# AVEN (Apoptosis and caspase activation inhibitor), Sus scrofa

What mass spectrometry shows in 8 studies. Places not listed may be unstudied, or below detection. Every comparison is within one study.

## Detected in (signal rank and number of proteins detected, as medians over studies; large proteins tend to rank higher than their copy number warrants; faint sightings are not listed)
skeletal muscle [no. 460 of 780 (1 study)]
pancreas [no. 1600 of 6500 (2 studies, 1400 to 1700)]
fermented sausage (Sus scrofa with Lactococcus lactis) [no. 910 of 1900 (1 study)]
skeletal muscle [no. 2000 of 3000 (1 study)]
pancreatic ductal organoids [no. 3400 of 8300 (1 study)]
anterior pituitary cells [no. 3600 of 6400 (1 study)]
liver [no. 3500 of 5600 (1 study)]